Title: Tyrosine phosphorylation in untreated osimertinib-resistant AZR3 versus parental H1975 human lung adenocarcinoma cells

AZR3 is a derivative of the EGFR-mutant human lung adenocarcinoma line H1975 that became resistant to osimertinib, an irreversible third-generation EGFR inhibitor. The resistant cells were cultured with the drug until three days before harvest. Both AZR3 and parental cells were then exposed to DMSO vehicle for one hour. Phosphotyrosine peptides were immunoprecipitated and compared by SILAC.

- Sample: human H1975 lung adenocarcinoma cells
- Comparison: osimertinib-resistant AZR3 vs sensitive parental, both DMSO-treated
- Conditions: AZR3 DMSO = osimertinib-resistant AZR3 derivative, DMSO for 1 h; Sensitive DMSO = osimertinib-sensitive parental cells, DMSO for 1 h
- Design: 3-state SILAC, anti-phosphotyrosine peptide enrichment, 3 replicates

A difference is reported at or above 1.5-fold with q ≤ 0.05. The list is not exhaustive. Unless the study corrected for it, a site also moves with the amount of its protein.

Of 183 phosphorylation sites compared, 28 were higher and 30 lower in “AZR3 DMSO” than in “Sensitive DMSO”.

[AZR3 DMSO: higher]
- TGFB1I1 Y60, Transforming growth factor beta-1-induced transcript 1 protein [O43294] — 6.8x, 3/3 agree
- AXL Y702, Tyrosine-protein kinase receptor UFO [P30530] — 5.3x, 2/2 agree
- DENND2B Y501, DENN domain-containing protein 2B [P78524] — 3.7x, 3/3 agree
- MYH9 Y1408, Myosin-9 [P35579] — 2.9x, 3/3 agree
- MAPK9 Y185, Mitogen-activated protein kinase 9 [P45984] — 2.5x, 3/3 agree
- AGFG1 Y327, Arf-GAP domain and FG repeat-containing protein 1 [P52594] — 2.5x, 3/3 agree
- NEDD9 Y166, Enhancer of filamentation 1 [Q14511] — 2.4x, 2/2 agree
- MAPK8/MAPK10 Y185, Mitogen-activated protein kinase 8 [P45983] — 2.2x, 3/3 agree
- PDCD5 S119, Programmed cell death protein 5 [O14737] — 2x, 3/3 agree
- ACTN4/ACTN1 Y265, Alpha-actinin-4 [O43707] — 2x, 3/3 agree
- ACTN1 Y193, Alpha-actinin-1 [P12814] — 2x, 3/3 agree
- PLS3/LCP1 Y127, Plastin-3 [P13797] — 2x, 3/3 agree
- KIRREL1 Y572, Kin of IRRE-like protein 1 [Q96J84] — 1.9x, 3/3 agree
- CTNNA1 Y619, Catenin alpha-1 [P35221] — 1.9x, 2/2 agree
- MAPK14 Y182, Mitogen-activated protein kinase 14 [Q16539] — 1.9x, 3/3 agree
- KIRREL1 Y622, Kin of IRRE-like protein 1 [Q96J84] — 1.8x, 3/3 agree
- NEDD9 Y345, Enhancer of filamentation 1 [Q14511] — 1.8x, 2/2 agree
- PARD3 Y1080, Partitioning defective 3 homolog [Q8TEW0] — 1.8x, 3/3 agree
- MAPK12 Y185, Mitogen-activated protein kinase 12 [P53778] — 1.7x, 3/3 agree
- PEAK1 Y635, Inactive tyrosine-protein kinase PEAK1 [Q9H792] — 1.7x, 2/2 agree
- ARHGAP42 Y792, Rho GTPase-activating protein 42 [A6NI28] — 1.7x, 3/3 agree
- VCL Y822, Vinculin [P18206] — 1.7x, 3/3 agree
- VCL Y692, Vinculin [P18206] — 1.6x, 3/3 agree
- PTK2 Y577, Focal adhesion kinase 1 [Q05397] — 1.6x, 3/3 agree
- ANXA5 Y94, Annexin A5 [P08758] — 1.6x, 3/3 agree
- DYRK4/DYRK2 Y264, Dual specificity tyrosine-phosphorylation-regulated kinase 4 [Q9NR20] — 1.6x, 3/3 agree
- LDHB Y240, L-lactate dehydrogenase B chain [P07195] — 1.6x, 3/3 agree
- WASL Y256, Actin nucleation-promoting factor WASL [O00401] — 1.5x, 3/3 agree

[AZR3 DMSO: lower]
- MAPK1 Y187, Mitogen-activated protein kinase 1 [P28482] — 11x, 2/2 agree
- EGFR Y1197, Epidermal growth factor receptor [P00533] — 9.3x, 2/2 agree
- CTNND1 Y228, Catenin delta-1 [O60716] — 5.9x, 2/2 agree
- SHB Y246, SH2 domain-containing adapter protein B [Q15464] — 5.7x, 3/3 agree
- CTNND1 Y904, Catenin delta-1 [O60716] — 5.6x, 3/3 agree
- SHB Y268, SH2 domain-containing adapter protein B [Q15464] — 5.3x, 2/2 agree
- CTNND1 Y96, Catenin delta-1 [O60716] — 4.6x, 2/2 agree
- PAG1 Y417, Phosphoprotein associated with glycosphingolipid-enriched microdomains 1 [Q9NWQ8] — 3.4x, 3/3 agree
- PTPN11 Y62, Tyrosine-protein phosphatase non-receptor type 11 [Q06124] — 2.7x, 3/3 agree
- RPS27L/RPS27 Y31, Ribosomal protein eS27-like [Q71UM5] — 2.6x, 3/3 agree
- PIK3R2 Y605, Phosphatidylinositol 3-kinase regulatory subunit beta [O00459] — 2.5x, 3/3 agree
- KRT7 Y40, Keratin, type II cytoskeletal 7 [P08729] — 2.5x, 3/3 agree
- BCAR1 Y387, Breast cancer anti-estrogen resistance protein 1 [P56945] — 2.2x, 2/2 agree
- BCS1L Y181, Mitochondrial chaperone BCS1 [Q9Y276] — 2.1x, 2/2 agree
- ERBIN Y1104, Erbin [Q96RT1] — 2.1x, 3/3 agree
- EPB41L2 Y623, Band 4.1-like protein 2 [O43491] — 2x, 3/3 agree
- G6PD Y503, Glucose-6-phosphate 1-dehydrogenase [P11413] — 1.9x, 2/2 agree
- ANXA1 Y207, Annexin A1 [P04083] — 1.9x, 2/2 agree
- PIK3R2 Y464, Phosphatidylinositol 3-kinase regulatory subunit beta [O00459] — 1.9x, 3/3 agree
- IRS1 Y632, Insulin receptor substrate 1 [P35568] — 1.9x, 2/2 agree
- TNS3 Y855, Tensin-3 [Q68CZ2] — 1.8x, 2/2 agree
- MCM2 S139, DNA replication licensing factor MCM2 [P49736] — 1.8x, 3/3 agree
- SIRPA Y496, Tyrosine-protein phosphatase non-receptor type substrate 1 [P78324] — 1.7x, 2/2 agree
- HSP90AA1 S263, Heat shock protein HSP 90-alpha [P07900] — 1.6x, 3/3 agree
- KRT18 Y13, Keratin, type I cytoskeletal 18 [P05783] — 1.6x, 3/3 agree
- AHNAK Y964, Neuroblast differentiation-associated protein AHNAK [Q09666] — 1.6x, 3/3 agree
- EPS8 Y525, Epidermal growth factor receptor kinase substrate 8 [Q12929] — 1.6x, 3/3 agree
- STAT3 Y705, Signal transducer and activator of transcription 3 [P40763] — 1.6x, 3/3 agree
- YES1/FYN/SRC/… Y426, Tyrosine-protein kinase Yes [P07947] — 1.5x, 3/3 agree
- PTK2 Y570, Focal adhesion kinase 1 [Q05397] — 1.5x, 3/3 agree

The activation-loop site of the receptor tyrosine kinase AXL, a recognised bypass route in EGFR inhibitor resistance, is higher in the resistant cells. Focal adhesion proteins such as FAK (PTK2), vinculin and NEDD9 are also higher. EGFR Y1197, the ERK2 activation-loop tyrosine and sites on SHP2 (PTPN11), SHB and p120 catenin (CTNND1) are lower, suggesting reduced EGFR-driven signalling in these cells.